**Unconventional prefoldin RPB5 interactor (Uri1), Mus musculus**

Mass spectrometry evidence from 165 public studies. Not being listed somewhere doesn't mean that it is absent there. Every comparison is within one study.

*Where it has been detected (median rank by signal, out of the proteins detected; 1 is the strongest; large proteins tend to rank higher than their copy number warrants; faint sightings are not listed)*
- cancer-associated fibroblasts [#340 of 5500 (1 study)]
- forearm bone [#920 of 6400 (1 study)]
- pelvis [#910 of 6100 (1 study)]
- calvaria [#880 of 4600 (1 study)]
- femur [#1200 of 6200 (1 study)]
- MEF cells [#1500 of 5100 (1 study)]
- B16-F10 cells [#1800 of 7400 (1 study)]
- primary myoblasts [#1500 of 4100 (1 study)]
- Hepa 1-6 cells [#2300 of 7800 (1 study)]
- colon [#2500 of 8700 (2 studies, 2000 to 2900)]
- Th17 cells [#2100 of 6000 (1 study)]
- B cells [#2300 of 7500 (1 study)]
- lymph node T cells [#2300 of 7000 (1 study)]
- ML-1 cells [#2400 of 7000 (1 study)]
- Th2 cells [#2500 of 7200 (2 studies, 1800 to 3100)]
- lung fibroblasts [#2600 of 7100 (1 study)]
- pluripotent stem cells [#2700 of 7000 (1 study)]
- CGR8 cells [#2600 of 6000 (1 study)]
- spermatocytes [#2800 of 7000 (1 study)]
- E0771 cells [#2600 of 6000 (1 study)]
- immortalized macrophages [#2400 of 4900 (1 study)]
- activated splenocytes [#2500 of 5000 (1 study)]
- embryonic stem cells [#2600 of 5300 (20 studies, middle half 2100 to 3000)]
- T cells [#3100 of 7400 (1 study)]
- blood progenitor cells [#3200 of 8300 (1 study)]
- gastruloids [#2600 of 5000 (1 study)]
- neuroblastoma tumor [#3300 of 8200 (2 studies, 3100 to 3500)]
- podocytes [#3100 of 7400 (1 study)]
- spermatogonia [#3200 of 7300 (1 study)]
- immortalized bone marrow-derived macrophages [#2700 of 5100 (3 studies, 2700 to 3700)]
- retinal progenitor cells [#2600 of 4700 (1 study)]
- activated CD4+ T cells [#2700 of 4600 (2 studies, 2500 to 2900)]
- Neuro-2a cells [#3400 of 7200 (2 studies, 3300 to 3400)]
- pancreatic cancer organoids [#2800 of 5100 (1 study)]
- activated B cells [#3500 of 7800 (2 studies, 3500 to 3600)]
- NIH-3T3 cells [#3200 of 6200 (2 studies, 2700 to 3700)]
- IMG microglial cells [#3600 of 7700 (2 studies, 2700 to 4500)]
- BV-2 cells [#3200 of 6200 (3 studies, 2200 to 4600)]
- CD8+ T cells [#3400 of 6900 (8 studies, middle half 3300 to 3900)]
- Ba/F3 cells [#3100 of 5700 (1 study)]
- tenocytes [#3300 of 6200 (1 study)]
- naive CD4+ T cells [#2700 of 4200 (2 studies, 2600 to 2900)]
- pancreatic islets [#3900 of 8500 (2 studies, 3100 to 4700)]
- liver [#3500 of 6500 (14 studies, middle half 2900 to 4600)]
- mIMCD-3 cells [#3000 of 4700 (1 study)]
- iKras PDAC cells [#3100 of 5100 (1 study)]
- B16 cells [#3300 of 5600 (1 study)]
- testis [#4300 of 9600 (2 studies, 4300 to 4400)]
- cytotoxic T cells [#3600 of 6700 (4 studies, 3400 to 4300)]
- hepatoma cells [#4200 of 8600 (1 study)]
- pancreatic cancer cells [#3800 of 7100 (1 study)]
- round spermatids [#3800 of 7000 (1 study)]
- pancreas [#4100 of 7900 (1 study)]
- LM3 cells [#3500 of 5800 (1 study)]
- LLC cells [#3400 of 5500 (1 study)]
- microglia [#4200 of 8000 (2 studies, 3400 to 5100)]
- CD4+ T cells [#4000 of 7100 (5 studies, 3500 to 4600)]
- posterior presomitic mesoderm [#4100 of 7400 (1 study)]
- NSC-34 cells [#3800 of 6300 (1 study)]
- hematopoietic progenitor cells [#4000 of 6600 (1 study)]
- spleen [#4600 of 8600 (3 studies, 2600 to 4900)]
- retina [#3900 of 6100 (2 studies, 3100 to 4700)]
- somites [#4300 of 7500 (1 study)]
- RAW264.7 cells [#4000 of 6200 (1 study)]
- embryonic cerebral cortex [#3700 of 5300 (1 study)]
- muscle stem cells [#4200 of 6900 (1 study)]
- embryonic fibroblasts [#4200 of 6600 (12 studies, middle half 3200 to 4800)]
- anterior presomitic mesoderm [#4500 of 7500 (1 study)]
- bone marrow-derived macrophages [#4300 of 7000 (2 studies, 4200 to 4400)]
- C2C12 cells [#4400 of 7200 (1 study)]
- MutuDC cells [#4200 of 6400 (1 study)]
- brown adipose tissue [#4000 of 6000 (3 studies, 2400 to 5200)]
- spinal cord stem cell cultures [#4600 of 7700 (1 study)]
- thymus [#4700 of 8000 (1 study)]
- N9 microglia [#4200 of 6300 (1 study)]
- colon epithelial cells [#4800 of 7700 (1 study)]
- large intestine [#4700 of 7300 (1 study)]
- gonadal adipose tissue [#4400 of 6400 (1 study)]
- brain [#4900 of 8100 (4 studies, 1200 to 6900)]
- embryo head [#4800 of 7400 (1 study)]
- bone marrow inflammatory monocytes [#4600 of 6700 (1 study)]
- striatum [#5300 of 8800 (1 study)]
- cortical neurons [#4800 of 6900 (3 studies, 2900 to 5100)]
- kidney [#5200 of 8200 (2 studies, 3900 to 6500)]
- subcutaneous adipose tissue [#5400 of 8700 (1 study)]
- ovary [#5300 of 7900 (1 study)]
- fibroblasts [#5400 of 7900 (1 study)]
- visceral adipose tissue [#5700 of 8700 (1 study)]
- glomeruli [#6100 of 9700 (1 study)]
- lung [#6300 of 9700 (1 study)]

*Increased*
- LPS + IL-4 stimulation vs naive, in primary B cells from mouse lymph nodes, activated in culture: 4.1× (n=3)
- activated vs naive, in primary B cells from mouse lymph nodes: 2.6× (n=3)
- LPS and IL-4 (24 h) vs naive, in CD19+ B cells sorted from lymph nodes of adult C57BL/6 mice: 2.1× (n=3)
- anti-CD40 (40 h) vs naive, in B cells purified from lymph nodes of adult C57BL/6 mice: 2.9× (n=3)
- anti-CD40 + IL-4 (40 h) vs naive, in B cells purified from lymph nodes of adult C57BL/6 mice: 2.2× (n=3)
- anti-IgM (40 h) vs naive, in B cells purified from lymph nodes of adult C57BL/6 mice: 3.4× (n=3)
- anti-IgM + anti-CD40 (40 h) vs naive, in B cells purified from lymph nodes of adult C57BL/6 mice: 2.4× (n=3); this study has 2 more such comparisons
- CD3/CD28 stimulation for 48 h vs not stimulated, Foxk1 knockout, in CD8+ T cells from wild-type mice: 1.6× (n=4)
- epiblast-like stem cells (72 h) vs 2iL ground state, in mouse E14Tg2a embryonic stem cells: 1.8× (n=3)
- high-fat diet-induced obesity vs chow-fed control, in inguinal white adipose tissue of adult male C57BL/6J mice: 1.9× (n=5)
- wild-type Citrobacter rodentium infection vs uninfected, in intestinal epithelial cells isolated from the colon of mice: 1.7× (n=2)
- hepatocyte Tsc1 knockout with RagA GTP vs wild type, in livers of adult female mice after 24 h fasting: 1.5× (n=4)
- liver-specific Lonp1 knockout vs wild type, in liver of mice: 1.9× (n=3)
- Ba-EVs (periodontitis model) vs control EVs, in extracellular vesicles from mouse macrophage cultures: 1.4× (n=3)
- ERK inhibitor (24 h) vs DMSO, in primary myoblasts isolated from mouse gastrocnemius muscle and expanded in culture: 4.1× (n=3)
- Ube2h conditional knockout (Vav1-Cre) vs wild type, in sorted blood reticulocytes of mice: 2.5× (n=3)
- Maea conditional knockout (Vav1-Cre) vs wild type, in sorted blood reticulocytes of mice: 3.4× (n=2)
- round spermatids vs late diplotene spermatocytes, in sorted male germ cells from mouse testis: 3.2× (n=3)

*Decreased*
- high-fat diet vs normal chow diet, in interscapular brown adipose tissue of mice: 1.4× (n=4)
- CYLD-deficient vs wild-type, day 4 of reprogramming, in mouse embryonic fibroblasts and early iPSC colonies during reprogramming with Yamanaka factors: 1.9× (n=3)
- 48 h vs 0 h, in mouse embryonic stem cell-derived gastruloids: 1.6× (n=3)
- 72 h vs 0 h, in mouse embryonic stem cell-derived gastruloids: 1.8× (n=3)
- 96 h vs 0 h, in mouse embryonic stem cell-derived gastruloids: 2× (n=3)
- 120 h vs 0 h, in mouse embryonic stem cell-derived gastruloids: 1.9× (n=3)
- 450 mOsm/l medium vs 350 mOsm/l control, both at 37 °C, in quiescent primary lung fibroblasts from mice, grown to confluence in culture: 1.5× (n=2)
- osmotic stress (sucrose 450 mosm/L, 24 h) vs control medium, both mock transfected, in mouse embryonic fibroblast (MEF) cells: 1.7× (n=5)
- osmotic stress (sucrose 450 mosm/L, 24 h) vs control medium, both Bpgm knockdown, in mouse embryonic fibroblast (MEF) cells: 1.9× (n=5)
- 4F mini-oocytes (day 21) vs in vivo fully grown oocytes, in oocyte-like cells (mini-oocytes) induced in culture from mouse embryonic stem cells vs fully grown oocytes collected from ovaries of mice: 2.4× (n=3)
- 8F mini-oocytes (day 21) vs in vivo fully grown oocytes, in oocyte-like cells (mini-oocytes) induced in culture from mouse embryonic stem cells vs fully grown oocytes collected from ovaries of mice: 2.5× (n=3)
- 24 h 2D culture of primary hepatocytes vs whole liver, in primary hepatocytes isolated from liver of adult male C57BL/6NTac mice and 2D-cultured vs liver of adult male C57BL/6NTac mice: 3.2× (n=8)
- early diplotene vs late pachytene spermatocytes, in sorted male germ cells from mouse testis: 1.6× (n=3)
- 4 weeks vs 1 week of age, in spleen of C57BL/6J mice: 1.6× (n=10)

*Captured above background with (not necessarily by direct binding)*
- APEX2-CDK3 proximity labeling vs control AAV, in biotin-phenol proximity-labeled streptavidin pull-downs from AAV-infected primary mouse cortical neurons: 3.6× (n=3)
- microcystin-LR beads vs empty beads, double knockout cells, in microcystin-LR bead pull-downs from mouse embryonic fibroblasts: 2.1× (n=3)
- FLAG-Eif4a2 PTC pull-down vs empty FLAG vector, in anti-FLAG pull-downs from Eif4a2-knockout mouse embryonic stem cells: quantified only in Eif4a2 PTC (n=3)
- anti-RNAPII pull-down vs IgG control, DMSO-treated cells, in immunoprecipitates from mouse DPY30-mAID embryonic stem cells: 34× (n=3)
- anti-RNAPII pull-down vs IgG control, auxin-treated cells (8 h), in immunoprecipitates from mouse DPY30-mAID embryonic stem cells: 30× (n=3)
- PP1γ antibody pull-down vs IgG control, in anti-PP1γ immunoprecipitation from testis of adult C57BL/6 mice: quantified only in PP1γ IP (n=3)

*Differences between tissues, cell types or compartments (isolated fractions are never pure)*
- nucleus vs cytosol, in mouse neural stem cells: 1.7× lower (n=4)

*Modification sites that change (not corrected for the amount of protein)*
- S241 phosphorylation (Q3TLD5): HBSS starvation (1 h) vs fed DMEM, in ULK1-re-expressing cells, in ULK1/ULK2 double knockout mouse embryonic fibroblasts: 1.9× higher (n=5)
- S241 and/or S242 phosphorylation (Q3TLD5): JAK2 V617F vs wild-type JAK2, both untreated, in mouse Ba/F3 pro-B cells expressing JAK2: 1.9× higher (n=4)
- S242 phosphorylation (Q3TLD5): HBSS starvation (1 h) vs fed DMEM, in ULK1-re-expressing cells, in ULK1/ULK2 double knockout mouse embryonic fibroblasts: 2× higher (n=5)
- S411 phosphorylation (Q3TLD5): 450 mOsm/l medium vs 350 mOsm/l control, both at 37 °C, in quiescent primary lung fibroblasts from mice, grown to confluence in culture: 1.6× lower (n=2)
- S418 phosphorylation (Q3TLD5): 450 mOsm/l medium vs 350 mOsm/l control, both at 37 °C, in quiescent primary lung fibroblasts from mice, grown to confluence in culture: 1.5× lower (n=2)
- S439 phosphorylation (Q3TLD5): ruxolitinib and EPO vs EPO alone, wild-type JAK2, in mouse Ba/F3 pro-B cells expressing JAK2: 3.2× lower (n=4)
- S439 phosphorylation (Q3TLD5): MEK inhibitor vs DMSO, in mouse Ba/F3 pro-B cells expressing JAK2 V617F: 2.8× lower (n=4)
- S439 phosphorylation (Q3TLD5): Ybx1 shRNA knockdown vs non-targeting shRNA, in mouse Ba/F3 pro-B cells expressing JAK2 V617F: 1.6× lower (n=4)
- S439 phosphorylation (Q3TLD5): 11,12-EET vs DMSO vehicle, 5 min, in mouse Hepa 1-6 hepatoma cells: 2× higher (n=4)
- S439 phosphorylation (Q3TLD5): p38a deletion (4-hydroxytamoxifen) vs ethanol vehicle, in mouse mammary tumour cells with a conditional p38a (Mapk14) allele, SILAC-labelled cultures, phosphopeptide-enriched: 4.3× lower (n=7)
- T438 phosphorylation (Q3TLD5): 30 min of epiblast-like cell induction vs untreated, in mouse embryonic stem cells (E14TG2a) differentiated towards epiblast-like cells: quantified only in 30 min (n=4)